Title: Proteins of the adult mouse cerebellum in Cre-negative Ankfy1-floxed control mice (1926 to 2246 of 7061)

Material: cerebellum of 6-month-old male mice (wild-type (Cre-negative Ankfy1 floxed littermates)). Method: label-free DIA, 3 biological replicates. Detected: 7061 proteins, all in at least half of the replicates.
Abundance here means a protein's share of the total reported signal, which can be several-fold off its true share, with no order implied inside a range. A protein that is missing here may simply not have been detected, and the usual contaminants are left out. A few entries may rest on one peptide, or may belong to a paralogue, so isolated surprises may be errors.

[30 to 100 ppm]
Alanyl-tRNA editing protein Aarsd1 (Aarsd1) [Q3THG9]; Palmitoyl-protein thioesterase ABHD10, mitochondrial (Abhd10) [Q6PE15]; Golgi resident protein GCP60 (Acbd3) [Q8BMP6]; Apoptotic chromatin condensation inducer in the nucleus (Acin1) [Q9JIX8]; Long-chain-fatty-acid--CoA ligase 1 (Acsl1) [P41216]; Acetyl-coenzyme A synthetase 2-like, mitochondrial (Acss1) [Q99NB1]; Aminoacylase-1 (Acy1) [Q99JW2]; Disintegrin and metalloproteinase domain-containing protein 11 (Adam11) [Q9R1V4]; Arf-GAP with dual PH domain-containing protein 2 (Adap2) [Q8R2V5].
ADP-ribosylhydrolase ARH1 (Adprh) [P54923]; Afadin (Afdn) [Q9QZQ1]; 1-acyl-sn-glycerol-3-phosphate acyltransferase epsilon (Agpat5) [Q9D1E8]; Aminoacyl tRNA synthase complex-interacting multifunctional protein 2 (Aimp2) [Q8R010]; Anillin (Anln) [Q8K298]; Amyloid-beta A4 precursor protein-binding family A member 1 (Apba1) [B2RUJ5]; Arfaptin-2 (Arfip2) [Q8K221]; Arylsulfatase B (Arsb) [P50429]; Asparagine synthetase [glutamine-hydrolyzing] (Asns) [Q61024].
Outer mitochondrial transmembrane helix translocase (Atad1) [Q9D5T0]; ATPase inhibitor, mitochondrial (Atp5if1) [O35143]; Bleomycin hydrolase (Blmh) [Q8R016]; Serine/threonine-protein kinase B-raf (Braf) [P28028]; BRO1 domain-containing protein BROX (Brox) [Q8K2Q7]; Serine/threonine-protein kinase BRSK1 (Brsk1) [Q5RJI5]; Carbonic anhydrase 14 (Ca14) [Q9WVT6]; Voltage-dependent calcium channel subunit alpha-2/delta-1 (Cacna2d1) [O08532]; Calcium/calmodulin-dependent protein kinase type 1 (Camk1) [Q91YS8].
Cysteine--tRNA ligase, cytoplasmic (Cars1) [Q9ER72]; Peripheral plasma membrane protein CASK (Cask) [O70589]; Catalase (Cat) [P24270]; Chromobox protein homolog 1 (Cbx1) [P83917]; Chromobox protein homolog 5 (Cbx5) [Q61686]; Cell division cycle and apoptosis regulator protein 1 (Ccar1) [Q8CH18]; CD44 antigen (Cd44) [P15379]; Serine/threonine-protein kinase MRCK beta (Cdc42bpb) [Q7TT50]; Cilia- and flagella-associated protein 36 (Cfap36) [Q8C6E0].
Cofilin-2 (Cfl2) [P45591]; Chromodomain-helicase-DNA-binding protein 4 (Chd4) [Q6PDQ2]; Neural cell adhesion molecule L1-like protein (Chl1) [P70232]; Charged multivesicular body protein 1a (Chmp1a) [Q921W0]; Charged multivesicular body protein 2a (Chmp2a) [Q9DB34]; Beta-chimaerin (Chn2) [Q80XD1]; Cysteine and histidine-rich domain-containing protein 1 (Chordc1) [Q9D1P4]; CAP-Gly domain-containing linker protein 2 (Clip2) [Q9Z0H8]; UMP-CMP kinase 2, mitochondrial (Cmpk2) [Q3U5Q7].
CCHC-type zinc finger nucleic acid binding protein (Cnbp) [P53996]; Coatomer subunit beta (Copb1) [Q9JIF7]; Coatomer subunit zeta-1 (Copz1) [P61924]; Atypical kinase COQ8A, mitochondrial (Coq8a) [Q60936]; Cytochrome c oxidase assembly protein COX20, mitochondrial (Cox20) [Q9D7J4]; Copine-9 (Cpne9) [Q1RLL3]; Quinone oxidoreductase-like protein 1 (Cryzl1) [Q921W4]; Casein kinase I isoform alpha (Csnk1a1) [Q8BK63]; Casein kinase I isoform gamma-1 (Csnk1g1) [Q8BTH8].
Casein kinase II subunit alpha' (Csnk2a2) [O54833]; Cysteine and glycine-rich protein 1 (Csrp1) [P97315]; Catenin alpha-3 (Ctnna3) [Q65CL1]; Cathepsin B (Ctsb) [P10605]; Cullin-5 (Cul5) [Q9D5V5]; Cytochrome P450 2D11 (Cyp2d11) [P24457]; Drebrin (Dbn1) [Q9QXS6]; Lipoamide acyltransferase component of branched-chain alpha-keto acid dehydrogenase complex, mitochondrial (Dbt) [P53395]; ATP-dependent RNA helicase DDX42 (Ddx42) [Q810A7].
Diacylglycerol kinase gamma (Dgkg) [Q91WG7]; Disco-interacting protein 2 homolog A (Dip2a) [Q8BWT5]; ATP synthase subunit s, mitochondrial (Dmac2l) [Q9CRA7]; DnaJ homolog subfamily A member 1 (Dnaja1) [P63037]; Dipeptidyl peptidase 3 (Dpp3) [Q99KK7]; Developmentally-regulated GTP-binding protein 2 (Drg2) [Q9QXB9]; 3-beta-hydroxysteroid-Delta(8),Delta(7)-isomerase (Ebp) [P70245]; Eukaryotic translation initiation factor 3 subunit G (Eif3g) [Q9Z1D1]; Eukaryotic translation initiation factor 3 subunit I (Eif3i) [Q9QZD9].
Eukaryotic translation initiation factor 3 subunit L (Eif3l) [Q8QZY1]; Eukaryotic translation initiation factor 4 gamma 3 (Eif4g3) [Q80XI3]; Eukaryotic translation initiation factor 5 (Eif5) [P59325]; ER membrane protein complex subunit 2 (Emc2) [Q9CRD2]; ER membrane protein complex subunit 4 (Emc4) [Q9CZX9]; Emerin (Emd) [O08579]; Echinoderm microtubule-associated protein-like 4 (Eml4) [Q3UMY5]; Endonuclease G, mitochondrial (Endog) [O08600]; Epsin-2 (Epn2) [Q8CHU3].
Epidermal growth factor receptor substrate 15-like 1 (Eps15l1) [Q60902]; Protein eva-1 homolog A (Eva1a) [Q91WM6]; Exocyst complex component 1 (Exoc1) [Q8R3S6]; Exostosin-like 2 (Extl2) [Q9ES89]; Tissue factor (F3) [P20352]; Oxaloacetate tautomerase FAHD1, mitochondrial (Fahd1) [Q8R0F8]; Constitutive coactivator of PPAR-gamma-like protein 1 (FAM120A) [Q6A0A9]; Protein FAM219A (Fam219a) [Q9D772]; F-box only protein 22 (Fbxo22) [Q78JE5].
Ferrochelatase, mitochondrial (Fech) [P22315]; Fermitin family homolog 2 (Fermt2) [Q8CIB5]; Filamin-A (Flna) [Q8BTM8]; Gamma-aminobutyric acid receptor-associated protein-like 1 (Gabarapl1) [Q8R3R8]; GTPase-activating protein and VPS9 domain-containing protein 1 (Gapvd1) [Q6PAR5]; Golgi apparatus protein 1 (Glg1) [Q61543]; Guanine nucleotide-binding protein G(I)/G(S)/G(O) subunit gamma-11 (Gng11) [P61953]; Guanine nucleotide-binding protein-like 1 (Gnl1) [P36916]; Glucosamine-6-phosphate deaminase 1 (Gnpda1) [O88958].
Metabotropic glutamate receptor 2 (Grm2) [Q14BI2]; Glycogen synthase kinase-3 beta (Gsk3b) [Q9WV60]; Hepatoma-derived growth factor-related protein 2 (Hdgfl2) [Q3UMU9]; Vigilin (Hdlbp) [Q8VDJ3]; Hepatocyte growth factor-regulated tyrosine kinase substrate (Hgs) [Q99LI8]; Protein-cysteine N-palmitoyltransferase HHAT-like protein (Hhatl) [Q9D1G3]; Neuron-specific calcium-binding protein hippocalcin (Hpca) [P84075]; (3R)-3-hydroxyacyl-CoA dehydrogenase (Hsd17b8) [P50171]; Heat shock 70 kDa protein 1B (Hspa1b) [P17879].
17S U2 SnRNP complex component HTATSF1 (Htatsf1) [Q8BGC0]; Isoleucine--tRNA ligase, cytoplasmic (Iars1) [Q8BU30]; IgLON family member 5 (Iglon5) [Q8HW98]; Protein IMPACT (Impact) [O55091]; Phosphatidylinositol 4,5-bisphosphate 5-phosphatase A (Inpp5j) [P59644]; Iron-sulfur cluster assembly 1 homolog, mitochondrial (Isca1) [Q9D924]; Iron-sulfur cluster assembly 2 homolog, mitochondrial (Isca2) [Q9DCB8]; Isochorismatase domain-containing protein 1 (Isoc1) [Q91V64]; Integral membrane protein 2B (Itm2b) [O89051].
Janus kinase and microtubule-interacting protein 3 (Jakmip3) [Q5DTN8]; ATP-sensitive inward rectifier potassium channel 10 (Kcnj10) [Q9JM63]; Serine beta-lactamase-like protein LACTB, mitochondrial (Lactb) [Q9EP89]; Laminin subunit beta-2 (Lamb2) [Q61292]; Leucine-rich repeat LGI family member 4 (Lgi4) [Q8K1S1]; Vesicular integral-membrane protein VIP36 (Lman2) [Q9DBH5]; LYR motif-containing protein 4 (Lyrm4) [Q8K215]; ADP-ribose glycohydrolase MACROD1 (Macrod1) [Q922B1]; m-AAA protease-interacting protein 1, mitochondrial (Maip1) [Q8BHE8].
Dual specificity mitogen-activated protein kinase kinase 7 (Map2k7) [Q8CE90]; Mitogen-activated protein kinase kinase kinase kinase 4 (Map4k4) [P97820]; MAP7 domain-containing protein 2 (Map7d2) [A2AG50]; Mitogen-activated protein kinase 10 (Mapk10) [Q61831]; Mitogen-activated protein kinase 12 (Mapk12) [O08911]; Serine/threonine-protein kinase MARK2 (Mark2) [Q05512]; Myc-associated zinc finger protein (Maz) [P56671]; NADP-dependent malic enzyme, mitochondrial (Me3) [Q8BMF3]; Enoyl-[acyl-carrier-protein] reductase, mitochondrial (Mecr) [Q9DCS3].
LRP chaperone MESD (Mesd) [Q9ERE7]; Mitofusin-1 (Mfn1) [Q811U4]; Mitofusin-2 (Mfn2) [Q80U63]; [F-actin]-monooxygenase MICAL3 (Mical3) [Q8CJ19]; Malonyl-CoA decarboxylase, mitochondrial (Mlycd) [Q99J39]; MOB-like protein phocein (Mob4) [Q6PEB6]; 55 kDa erythrocyte membrane protein (Mpp1) [P70290]; Ras-related protein M-Ras (Mras) [O08989]; Mitochondrial peptide methionine sulfoxide reductase (Msra) [Q9D6Y7].
Metastasis-associated protein MTA2 (Mta2) [Q9R190]; Cytochrome c oxidase subunit 1 (Mtco1) [P00397]; Phosphatidylinositol-3-phosphate phosphatase MTMR1 (Mtmr1) [Q9Z2C4]; NADH-ubiquinone oxidoreductase chain 4 (Mtnd4) [P03911]; Serine/threonine-protein kinase mTOR (Mtor) [Q9JLN9]; Myosin-14 (Myh14) [Q6URW6]; Nicotinamide phosphoribosyltransferase (Nampt) [Q99KQ4]; Neurobeachin (Nbea) [Q9EPN1]; BOS complex subunit NCLN (Ncln) [Q8VCM8].
Nuclear receptor coactivator 5 (Ncoa5) [Q91W39]; NADH dehydrogenase [ubiquinone] 1 beta subcomplex subunit 10 (Ndufb10) [Q9DCS9]; E3 ubiquitin-protein ligase NEDD4 (Nedd4) [P46935]; Nuclear factor 1 X-type (Nfix) [P70257]; Na(+)/H(+) exchange regulatory cofactor NHE-RF2 (Nherf2) [Q9JHL1]; Nidogen-1 (Nid1) [P10493]; Neuroligin-3 (Nlgn3) [Q8BYM5]; BOS complex subunit NOMO1 (Nomo1) [Q6GQT9]; Nucleolar protein 58 (Nop58) [Q6DFW4].
Ribosyldihydronicotinamide dehydrogenase [quinone] (Nqo2) [Q9JI75]; NT-3 growth factor receptor (Ntrk3) [Q6VNS1]; ADP-sugar pyrophosphatase (Nudt5) [Q9JKX6]; Nuclear mitotic apparatus protein 1 (Numa1) [E9Q7G0]; Protein numb homolog (Numb) [Q9QZS3]; Nuclear pore complex protein Nup93 (Nup93) [Q8BJ71]; Opioid growth factor receptor (Ogfr) [Q99PG2]; Serine/threonine-protein kinase OSR1 (Oxsr1) [Q6P9R2]; Polyadenylate-binding protein-interacting protein 1 (Paip1) [Q8VE62].
PALM2-AKAP2 fusion protein (Pakap) [O54931]; InaD-like protein (Patj) [Q63ZW7]; Pterin-4-alpha-carbinolamine dehydratase 2 (Pcbd2) [Q9CZL5]; Choline-phosphate cytidylyltransferase A (Pcyt1a) [P49586]; Protein disulfide-isomerase A4 (Pdia4) [P08003]; [Pyruvate dehydrogenase [acetyl-transferring]]-phosphatase 1, mitochondrial (Pdp1) [Q3UV70]; 3-phosphoinositide-dependent protein kinase 1 (Pdpk1) [Q9Z2A0]; Serine/threonine-protein phosphatase PGAM5, mitochondrial (Pgam5) [Q8BX10]; CDP-diacylglycerol--glycerol-3-phosphate 3-phosphatidyltransferase, mitochondrial (Pgs1) [Q8BHF7].
PHD finger protein 24 (Phf24) [Q80TL4]; PHD finger-like domain-containing protein 5A (Phf5a) [P83870]; Phosphatidylinositol 5-phosphate 4-kinase type-2 beta (Pip4k2b) [Q80XI4]; Phosphatidylinositol 5-phosphate 4-kinase type-2 gamma (Pip4k2c) [Q91XU3]; Phosphatidylinositol 4-phosphate 5-kinase type-1 gamma (Pip5k1c) [O70161]; Plakophilin-4 (Pkp4) [Q68FH0]; Platelet-activating factor acetylhydrolase (Pla2g7) [Q60963]; Phospholipase A-2-activating protein (Plaa) [P27612]; 1-phosphatidylinositol 4,5-bisphosphate phosphodiesterase beta-3 (Plcb3) [P51432].
Inactive phospholipase C-like protein 2 (Plcl2) [Q8K394]; Pleckstrin homology domain-containing family B member 1 (Plekhb1) [Q9QYE9]; Plexin-B1 (Plxnb1) [Q8CJH3]; DNA-directed RNA polymerase II subunit RPB9 (Polr2i) [P60898]; Protein-serine O-palmitoleoyltransferase porcupine (Porcn) [Q9JJJ7]; Liprin-alpha-2 (Ppfia2) [Q8BSS9]; Peptidyl-prolyl cis-trans isomerase H (Ppih) [Q9D868]; Protein phosphatase 1 regulatory subunit 12A (Ppp1r12a) [Q9DBR7]; Serine/threonine-protein phosphatase 2A 56 kDa regulatory subunit gamma isoform (Ppp2r5c) [Q60996].
Palmitoyl-protein thioesterase 1 (Ppt1) [O88531]; Phosphatidylinositol 3,4,5-trisphosphate-dependent Rac exchanger 1 protein (Prex1) [Q69ZK0]; cAMP-dependent protein kinase type II-beta regulatory subunit (Prkar2b) [P31324]; cGMP-dependent protein kinase 1 (Prkg1) [P0C605]; Protein arginine N-methyltransferase 5 (Prmt5) [Q8CIG8]; Major prion protein (Prnp) [P04925]; Protein PRRC2A (Prrc2a) [Q7TSC1]; PH and SEC7 domain-containing protein 2 (Psd2) [Q6P1I6]; Proteasome subunit beta type-3 (Psmb3) [Q9R1P1].
26S proteasome non-ATPase regulatory subunit 1 (Psmd1) [Q3TXS7]; Proteasome activator complex subunit 1 (Psme1) [P97371]; Prostaglandin E synthase 2 (Ptges2) [Q8BWM0]; Prostaglandin reductase 2 (Ptgr2) [Q8VDQ1]; Uncharacterized protein C1orf198 homolog (Q8C3W1); Rab11 family-interacting protein 5 (Rab11fip5) [Q8R361]; Rab3 GTPase-activating protein non-catalytic subunit (Rab3gap2) [Q8BMG7]; Ras-related protein Rab-4B (Rab4b) [Q91ZR1]; Ras-related protein Rab-8B (Rab8b) [P61028].
Ras-related protein Ral-B (Ralb) [Q9JIW9]; Ran-binding protein 3 (Ranbp3) [Q9CT10]; Ras GTPase-activating protein 3 (Rasa3) [Q60790]; Reticulocalbin-2 (Rcn2) [Q8BP92]; Receptor expression-enhancing protein 2 (Reep2) [Q8VCD6]; Oligoribonuclease, mitochondrial (Rexo2) [Q9D8S4]; Regulating synaptic membrane exocytosis protein 2 (Rims2) [Q9EQZ7]; Regulating synaptic membrane exocytosis protein 4 (Rims4) [P60191]; mRNA cap guanine-N(7) methyltransferase (Rnmt) [Q9D0L8].
Large ribosomal subunit protein eL21 (Rpl21) [O09167]; Small ribosomal subunit protein eS27-like (Rps27l) [Q6ZWY3]; Small ribosomal subunit protein uS7 (Rps5) [P97461]; Ras-related GTP-binding protein C (Rragc) [Q99K70]; Ras-related protein R-Ras (Rras) [P10833]; Small COPII coat GTPase SAR1A (Sar1a) [P36536]; Myotubularin-related protein 5 (Sbf1) [Q6ZPE2]; Lysosome membrane protein 2 (Scarb2) [O35114]; Secretogranin-2 (Scg2) [Q03517].
Protein transport protein Sec23B (Sec23b) [Q9D662]; Protein transport protein Sec61 subunit beta (Sec61b) [Q9CQS8]; Selenide, water dikinase 1 (Sephs1) [Q8BH69]; Septin-2 (Septin2) [P42208]; Splicing factor 3A subunit 1 (Sf3a1) [Q8K4Z5]; Splicing factor 3A subunit 2 (Sf3a2) [Q62203]; Splicing factor 3A subunit 3 (Sf3a3) [Q9D554]; Splicing factor 3B subunit 4 (Sf3b4) [Q8QZY9]; Small glutamine-rich tetratricopeptide repeat-containing protein beta (Sgtb) [Q8VD33].
SH2B adapter protein 1 (Sh2b1) [Q91ZM2]; Endophilin-B1 (Sh3glb1) [Q9JK48]; Mitochondrial carnitine/acylcarnitine carrier protein (Slc25a20) [Q9Z2Z6]; Mitochondrial adenyl nucleotide antiporter SLC25A23 (Slc25a23) [Q6GQS1]; Long-chain fatty acid transport protein 4 (Slc27a4) [Q91VE0]; Solute carrier family 41 member 3 (Slc41a3) [Q921R8]; Choline transporter-like protein 2 (Slc44a2) [Q8BY89]; Cystine/glutamate transporter (Slc7a11) [Q9WTR6]; SWI/SNF-related matrix-associated actin-dependent regulator of chromatin subfamily A member 2 (Smarca2) [Q6DIC0].
Structural maintenance of chromosomes protein 1A (Smc1a) [Q9CU62]; Structural maintenance of chromosomes protein 3 (Smc3) [Q9CW03]; E3 ubiquitin-protein ligase SMURF1 (Smurf1) [Q9CUN6]; U5 small nuclear ribonucleoprotein 200 kDa helicase (Snrnp200) [Q6P4T2]; U1 small nuclear ribonucleoprotein A (Snrpa) [Q62189]; U2 small nuclear ribonucleoprotein A' (Snrpa1) [P57784]; SNW domain-containing protein 1 (Snw1) [Q9CSN1]; Sorting nexin-5 (Snx5) [Q9D8U8]; Sorbin and SH3 domain-containing protein 1 (Sorbs1) [Q62417].
Sorbitol dehydrogenase (Sord) [Q64442]; SPARC (Sparc) [P07214]; SLIT-ROBO Rho GTPase-activating protein 2 (Srgap2) [Q91Z67]; SLIT-ROBO Rho GTPase-activating protein 3 (Srgap3) [Q812A2]; Translocon-associated protein subunit alpha (Ssr1) [Q9CY50]; FACT complex subunit SSRP1 (Ssrp1) [Q08943]; Cohesin subunit SA-2 (Stag2) [O35638]; Syntaxin-binding protein 3 (Stxbp3) [Q60770]; Syntaxin-binding protein 5 (Stxbp5) [Q8K400].
Synaptotagmin-7 (Syt7) [Q9R0N7]; Transforming acidic coiled-coil-containing protein 1 (Tacc1) [Q6Y685]; Transgelin (Tagln) [P37804]; Threonine--tRNA ligase 2, cytoplasmic (Tars3) [Q8BLY2]; Transcription elongation factor A protein-like 3 (Tceal3) [Q8R0A5]; Protein THEM6 (Them6) [Q80ZW2]; Thymocyte nuclear protein 1 (Thyn1) [Q91YJ3]; Mitochondrial import inner membrane translocase subunit Tim8 B (Timm8b) [P62077]; Tubulointerstitial nephritis antigen-like (Tinagl1) [Q99JR5].
Transmembrane 9 superfamily member 2 (Tm9sf2) [P58021]; Calcium load-activated calcium channel (Tmco1) [Q921L3]; Transmembrane emp24 domain-containing protein 4 (Tmed4) [Q8R1V4]; Transmembrane protein 11, mitochondrial (Tmem11) [Q8BK08]; Transmembrane protein 126A (Tmem126a) [Q9D8Y1]; Transmembrane protein 160 (Tmem160) [Q9D938]; Transmembrane protein 229A (Tmem229a) [B9EJI9]; Cell cycle control protein 50A (Tmem30a) [Q8VEK0]; Transmembrane and ubiquitin-like domain-containing protein 1 (Tmub1) [Q9JMG3].
Target of Myb1 membrane trafficking protein (Tom1) [O88746]; DNA topoisomerase 1 (Top1) [Q04750]; Tumor protein D52 (Tpd52) [Q62393]; Tumor protein D54 (Tpd52l2) [Q9CYZ2]; Tumor protein p63-regulated gene 1-like protein (Tprg1l) [Q9DBS2]; Heat shock protein 75 kDa, mitochondrial (Trap1) [Q9CQN1]; Tumor protein p53-inducible protein 11 (Trp53i11) [Q4QQM4]; Tumor susceptibility gene 101 protein (Tsg101) [Q61187]; Tetraspanin-4 (Tspan4) [Q9DCK3].
Tetratricopeptide repeat protein 1 (Ttc1) [Q91Z38]; Tubulin beta-6 chain (Tubb6) [Q922F4]; Tubulin gamma-1 chain (Tubg1) [P83887]; Ubiquitin domain-containing protein UBFD1 (Ubfd1) [Q78JW9]; Nucleolar transcription factor 1 (Ubtf) [P25976]; UBX domain-containing protein 6 (Ubxn6) [Q99PL6]; Ubiquitin carboxyl-terminal hydrolase isozyme L3 (Uchl3) [Q9JKB1]; UDP-glucose:glycoprotein glucosyltransferase 1 (Uggt1) [Q6P5E4]; BRCA1-A complex subunit RAP80 (Uimc1) [Q5U5Q9].
Intermembrane lipid transfer protein VPS13C (Vps13c) [Q8BX70]; Vacuolar protein sorting-associated protein 26B (Vps26b) [Q8C0E2]; Vacuolar protein sorting-associated protein 33A (Vps33a) [Q9D2N9]; Vacuolar protein sorting-associated protein 45 (Vps45) [P97390]; Vesicle transport through interaction with t-SNAREs homolog 1A (Vti1a) [O89116]; Actin-binding protein WASF1 (Wasf1) [Q8R5H6]; Actin-binding protein WASF3 (Wasf3) [Q8VHI6]; WD repeat-containing protein 48 (Wdr48) [Q8BH57]; WD repeat-containing protein 82 (Wdr82) [Q8BFQ4].
Protein YIF1B (Yif1b) [Q9CX30]; ATP-dependent zinc metalloprotease YME1L1 (Yme1l1) [O88967]; Zinc finger C2HC domain-containing protein 1A (Zc2hc1a) [Q8BJH1]; Zinc finger RNA-binding protein (Zfr) [O88532]; Zinc fingers and homeoboxes protein 1 (Zhx1) [P70121]; Centromere/kinetochore protein zw10 homolog (Zw10) [O54692].